Protein content of mouse MYC-driven, Keap1-deleted hepatocellular carcinoma isografts with control shRNA [1-360 of 3244]

Mouse liver tumours were induced by MYC overexpression combined with CRISPR inactivation of Keap1, the adaptor that normally targets the NRF2 transcription factor for degradation, and then grown as isografts. These tumours carried a control shRNA and serve as the reference for knockdown of Fn3k, a kinase that removes early glycation adducts from proteins. Total lysates were separated by gel and analysed by LC-MS/MS with spectral counting.

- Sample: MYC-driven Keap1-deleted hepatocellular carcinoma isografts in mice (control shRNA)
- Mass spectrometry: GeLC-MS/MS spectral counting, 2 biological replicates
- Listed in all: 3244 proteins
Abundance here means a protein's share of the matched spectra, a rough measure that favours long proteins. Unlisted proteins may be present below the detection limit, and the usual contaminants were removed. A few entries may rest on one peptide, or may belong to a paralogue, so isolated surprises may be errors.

1. Actg1 [0.9%]
2. Alb [0.82%]
3. Gapdh [0.64%]
4. Rps27a [0.58%]
5. Eno1 [0.57%]
6. Hsp90ab1 [0.57%]
7. Pkm [0.57%]
8. Eef2 [0.57%]
9. Hspa8 [0.57%]
10. Hsp90aa1 [0.51%]
11. Flna [0.51%]
12. Eef1a1 [0.51%]
13. Gstm1 [0.5%]
14. Plec [0.5%]
15. Tkt [0.49%]
16. Tubb5 [0.47%]
17. Tubb4b [0.43%]
18. Prdx1 [0.41%]
19. Tf [0.41%]
20. Hspd1 [0.4%]
21. Col12a1 [0.4%]
22. Myh9 [0.4%]
23. Cltc [0.38%]
24. Hspa5 [0.38%]
25. Tln1 [0.36%]
26. Atp5f1b [0.36%]
27. Flnb [0.35%]
28. Krt8 [0.34%]
29. Tubb2b [0.34%]
30. Vcp [0.34%]
31. Ugdh [0.33%]
32. Hsp90b1 [0.33%]
33. Fasn [0.32%]
34. Vim [0.31%]
35. Pgd [0.31%]
36. Ldha [0.31%]
37. Dync1h1 [0.3%]
38. Anxa1 [0.3%]
39. P4hb [0.29%]
40. Msn [0.28%]
41. Tuba1a [0.28%]
42. Aldoa [0.27%]
43. Pgk1 [0.27%]
44. Pdia3 [0.26%]
45. Cat [0.26%]
46. Atp5f1a [0.26%]
47. Lmna [0.26%]
48. Ppia [0.26%]
49. Hspa9 [0.26%]
50. Anxa2 [0.26%]
51. Ptgr1 [0.25%]
52. Sptan1 [0.24%]
53. Eif4a1 [0.23%]
54. Krt18 [0.23%]
55. Lcp1 [0.23%]
56. C3 [0.23%]
57. Tkfc [0.23%]
58. Iqgap1 [0.23%]
59. Postn [0.22%]
60. Actn4 [0.22%]
61. Gpd1 [0.22%]
62. Gstp1 [0.22%]
63. Cbr3 [0.21%]
64. Vcl [0.21%]
65. Tuba4a [0.21%]
66. Uba1 [0.21%]
67. Glud1 [0.21%]
68. Esd [0.21%]
69. Fabp5 [0.21%]
70. Hbb-b1 [0.21%]
71. Snd1 [0.21%]
72. Krt19 [0.21%]
73. Gdi2 [0.21%]
74. Gpi [0.2%]
75. Aco2 [0.2%]
76. Anxa6 [0.2%]
77. Aldh3a1 [0.2%]
78. Selenbp1 [0.19%]
79. Eprs1 [0.19%]
80. Gsto1 [0.19%]
81. Mdh2 [0.19%]
82. Ezr [0.19%]
83. Vars1 [0.19%]
84. Ncl [0.19%]
85. Pfn1 [0.19%]
86. Ywhaz [0.19%]
87. Cbr1 [0.19%]
88. Tubb6 [0.18%]
89. Slc25a5 [0.18%]
90. Actn1 [0.18%]
91. Idh1 [0.18%]
92. Hspe1 [0.18%]
93. Cyp2a5 [0.18%]
94. Calr [0.17%]
95. Sptbn1 [0.17%]
96. Cfl1 [0.17%]
97. Pgm1 [0.17%]
98. Gstm2 [0.17%]
99. Ywhae [0.16%]
100. Hadha [0.16%]
101. Anxa5 [0.16%]
102. Fn1 [0.16%]
103. Cps1 [0.16%]
104. Adh7 [0.16%]
105. Cox6c [0.16%]
106. Aldh2 [0.16%]
107. Me1 [0.16%]
108. S100a6 [0.16%]
109. Rps18 [0.15%]
110. H1-3 [0.15%]
111. Rrbp1 [0.15%]
112. Ephx1 [0.15%]
113. Hnrnpu [0.15%]
114. Hspa4 [0.15%]
115. Eno3 [0.15%]
116. H1-4 [0.15%]
117. Prdx6 [0.15%]
118. Pgam1 [0.15%]
119. Tpi1 [0.15%]
120. Adh1 [0.14%]
121. Atic [0.14%]
122. Gsta1 [0.14%]
123. Hnrnpk [0.14%]
124. Gclc [0.14%]
125. Pdia4 [0.14%]
126. Rps3 [0.14%]
127. Lrp1 [0.14%]
128. Npm1 [0.14%]
129. Myof [0.14%]
130. Eif3a [0.14%]
131. Pcbp1 [0.14%]
132. Serpinh1 [0.14%]
133. Ddx5 [0.14%]
134. Hnrnpa2b1 [0.14%]
135. Ugp2 [0.13%]
136. Hspg2 [0.13%]
137. Cct2 [0.13%]
138. Eef1g [0.13%]
139. Kpnb1 [0.13%]
140. Mybbp1a [0.13%]
141. Hnrnpa3 [0.13%]
142. Rpl4 [0.13%]
143. Ugt1a7c [0.13%]
144. Rack1 [0.13%]
145. Serpina3k [0.13%]
146. Cct3 [0.13%]
147. Cap1 [0.13%]
148. Got2 [0.13%]
149. Rps4x [0.13%]
150. Aldob [0.13%]
151. Rps21 [0.13%]
152. Taldo1 [0.13%]
153. Tagln2 [0.13%]
154. Rnh1 [0.13%]
155. Hbb-b2 [0.12%]
156. Slc25a4 [0.12%]
157. Atp1a1 [0.12%]
158. Rdx [0.12%]
159. Ahcy [0.12%]
160. Canx [0.12%]
161. Ces1f [0.12%]
162. Akr1b1 [0.12%]
163. Nme2 [0.12%]
164. Rpsa [0.12%]
165. Ran [0.12%]
166. Ogdh [0.12%]
167. Mthfd1 [0.12%]
168. Pabpc1 [0.12%]
169. Rps3a [0.12%]
170. Psmd2 [0.12%]
171. Idh2 [0.11%]
172. Cct8 [0.11%]
173. Gsn [0.11%]
174. Gstm4 [0.11%]
175. Copa [0.11%]
176. Gsta3 [0.11%]
177. Flnc [0.11%]
178. Anxa4 [0.11%]
179. Rpl7 [0.11%]
180. Rpl5 [0.11%]
181. Ctsd [0.11%]
182. Arf3 [0.11%]
183. Pzp [0.11%]
184. Atp2a2 [0.11%]
185. Ctsb [0.11%]
186. Ddx3x [0.11%]
187. Ganab [0.11%]
188. Tcp1 [0.11%]
189. Tpr [0.11%]
190. Hnrnpa1 [0.11%]
191. Rps8 [0.11%]
192. Rpl6 [0.11%]
193. Cct5 [0.1%]
194. Cct4 [0.1%]
195. Hnrnpm [0.1%]
196. Hyou1 [0.1%]
197. Hba [0.1%]
198. Cndp2 [0.1%]
199. Arhgdia [0.1%]
200. Ppp2r1a [0.1%]
201. Rpn1 [0.1%]
202. Fbp1 [0.1%]
203. Krt7 [0.1%]
204. Cand1 [0.1%]
205. Uqcrc1 [0.1%]
206. Rps2 [0.1%]
207. Pls3 [0.1%]
208. Phgdh [0.1%]
209. Ipo5 [0.1%]
210. Aco1 [0.1%]
211. Actr3 [0.1%]
212. Eif5a [0.1%]
213. Hdlbp [0.1%]
214. Rpl13 [0.1%]
215. Gsr [0.1%]
216. G6pdx [0.099%]
217. Prdx5 [0.099%]
218. Rps16 [0.099%]
219. Serpinb6 [0.098%]
220. Pcbp2 [0.098%]
221. Pnp [0.098%]
222. Ap2b1 [0.098%]
223. Ddx21 [0.097%]
224. Acat1 [0.097%]
225. Nqo1 [0.097%]
226. Dstn [0.096%]
227. Rpl7a [0.095%]
228. H4c1 [0.094%]
229. Sec31a [0.094%]
230. Cct7 [0.093%]
231. Ptbp1 [0.093%]
232. Trap1 [0.093%]
233. Copg1 [0.093%]
234. Dsp [0.092%]
235. Akr1a1 [0.092%]
236. Rps7 [0.092%]
237. Col14a1 [0.092%]
238. Ywhah [0.092%]
239. Ddb1 [0.092%]
240. Rhoa [0.092%]
241. Lrpprc [0.091%]
242. Cct6a [0.091%]
243. Srsf3 [0.091%]
244. Wdr1 [0.09%]
245. Copb1 [0.09%]
246. Rps13 [0.089%]
247. Pdia6 [0.089%]
248. Ywhaq [0.089%]
249. Ywhab [0.088%]
250. Hpx [0.088%]
251. Sdha [0.088%]
252. Ap1b1 [0.087%]
253. Prdx2 [0.086%]
254. Txnrd1 [0.086%]
255. Ckap4 [0.085%]
256. Prep [0.085%]
257. Rps25 [0.085%]
258. Serpina1c [0.084%]
259. Pa2g4 [0.084%]
260. Uqcrc2 [0.084%]
261. Rbm3 [0.083%]
262. Atp5po [0.083%]
263. Mrc1 [0.083%]
264. Rps11 [0.082%]
265. Nedd4 [0.082%]
266. Tnc [0.082%]
267. Ppib [0.081%]
268. Slc25a3 [0.081%]
269. Ddx39b [0.081%]
270. Rpl3 [0.081%]
271. Pdcd6ip [0.081%]
272. Rplp0 [0.08%]
273. Phb2 [0.08%]
274. Ywhag [0.08%]
275. Gc [0.08%]
276. Hnrnpf [0.08%]
277. H2bc3 [0.079%]
278. Eif3b [0.079%]
279. Atp5me [0.079%]
280. Ddx17 [0.079%]
281. Fkbp4 [0.078%]
282. Eef1d [0.078%]
283. Rpl10 [0.078%]
284. Dars1 [0.078%]
285. Arpc1b [0.078%]
286. Lgals1 [0.078%]
287. Anxa3 [0.078%]
288. Ftl1 [0.077%]
289. Ak2 [0.077%]
290. Gss [0.076%]
291. Psap [0.076%]
292. Hadh [0.076%]
293. Aldh3a2 [0.076%]
294. Ap2a2 [0.075%]
295. Stip1 [0.075%]
296. Rps9 [0.075%]
297. Rab1a [0.075%]
298. Etfa [0.075%]
299. Cs [0.075%]
300. Acly [0.075%]
301. Cyp2f2 [0.075%]
302. Sfpq [0.075%]
303. Hadhb [0.074%]
304. Hkdc1 [0.074%]
305. Hnrnph1 [0.074%]
306. Psmd1 [0.074%]
307. Vdac1 [0.074%]
308. Cotl1 [0.074%]
309. Syncrip [0.073%]
310. Rpl23a [0.073%]
311. Eif3c [0.073%]
312. Sord [0.073%]
313. Acadm [0.073%]
314. Cp [0.073%]
315. Ppp1ca [0.072%]
316. Hnrnpl [0.071%]
317. Rac1 [0.071%]
318. Rps15a [0.071%]
319. Fth1 [0.071%]
320. Lmnb1 [0.071%]
321. Uggt1 [0.071%]
322. Vnn1 [0.07%]
323. Mvp [0.07%]
324. Hk1 [0.07%]
325. Ppp1cb [0.07%]
326. Lgals2 [0.07%]
327. Ces1c [0.07%]
328. Usp5 [0.07%]
329. Ass1 [0.07%]
330. Eif2s3x [0.069%]
331. Tagln [0.069%]
332. Rab1b [0.069%]
333. Thop1 [0.069%]
334. Cdc42 [0.069%]
335. Dhx9 [0.069%]
336. Akr1b8 [0.069%]
337. Rab7a [0.069%]
338. Gcn1 [0.068%]
339. Actr2 [0.068%]
340. C4b [0.068%]
341. Gars [0.068%]
342. Rpn2 [0.067%]
343. Capzb [0.067%]
344. Cad [0.067%]
345. Sf3b3 [0.067%]
346. Eif2s1 [0.067%]
347. Rars1 [0.066%]
348. Rpl8 [0.066%]
349. Serpina1d [0.066%]
350. Etfb [0.066%]
351. Park7 [0.066%]
352. Eppk1 [0.066%]
353. Rpl30 [0.065%]
354. Snrpd2 [0.065%]
355. Eif4g1 [0.065%]
356. Tufm [0.065%]
357. Gnai2 [0.065%]
358. Dbi [0.065%, detected in 1 of 2]
359. Fgb [0.065%]
360. Cse1l [0.065%]

Alongside glycolytic enzymes, chaperones and cytoskeletal proteins, the top includes Gstm1, Pgd, transketolase, Ugdh and peroxiredoxin-1, which are typical NRF2-responsive proteins and fit a tumour lacking Keap1. Albumin and serotransferrin rank highly; both are made by hepatocyte-derived cells but also circulate in blood, so part of their signal may come from blood in the tissue.